== braE (High-affinity branched-chain amino acid transport protein), Pseudomonas putida ==

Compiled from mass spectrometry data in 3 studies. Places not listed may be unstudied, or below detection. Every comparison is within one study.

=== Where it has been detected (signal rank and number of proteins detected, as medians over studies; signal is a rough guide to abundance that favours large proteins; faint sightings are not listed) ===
- cultured cells | no. 1700 of 2900 (2 studies, 1300 to 2200)

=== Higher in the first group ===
- p-coumarate added to D-alanine and L-malate vs D-alanine and L-malate alone, in engineered Pseudomonas putida KT2440 strain grown in M9 minimal medium: quantified only in pCA + ala + mal (n=3)
- 1 g/L isoprenol vs glucose, in Pseudomonas putida KT2440 wild-type cells carrying plasmid pTE518: 2.9-fold (n=2)

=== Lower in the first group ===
- L-malate added to D-alanine vs D-alanine alone, in engineered Pseudomonas putida KT2440 strain grown in M9 minimal medium: quantified only in alanine (n=3)